Title: Paraxanthine

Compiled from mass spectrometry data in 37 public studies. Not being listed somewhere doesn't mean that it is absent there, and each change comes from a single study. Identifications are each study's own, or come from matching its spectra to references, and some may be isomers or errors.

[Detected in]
- blood plasma (Homo sapiens); 15 studies
- blood serum (Homo sapiens); 7 studies
- urine (Homo sapiens); 6 studies
- feces (Homo sapiens); 4 studies
- saliva (Homo sapiens); 2 studies
- blood plasma (Capra hircus); 1 study
- milk (Capra hircus); 1 study
- fruit (Eriobotrya japonica); 1 study
- scalp (Homo sapiens); 1 study
- blood (Homo sapiens); 1 study
- esophagus (Homo sapiens); 1 study
- red blood cells (Homo sapiens); 1 study
- cerebrospinal fluid (Homo sapiens); 1 study
- feces (microbial community with Homo sapiens); 1 study

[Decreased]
- blood plasma of healthy omnivorous adult women; 4-day vegetarian diet vs habitual omnivorous diet: 4.9× (n=35)
- human feces; Crohn's disease vs healthy controls: 1.9× (n=27)
- unstimulated whole saliva of adult humans; type 2 diabetes vs healthy controls: 3.2× (n=30)
- urine of healthy omnivorous adult women; 4-day vegetarian diet vs habitual omnivorous diet: 6.2× (n=35)
- urine of patients with lung cancer; last week before death vs more than 12 weeks before death: 4.4× (n=25)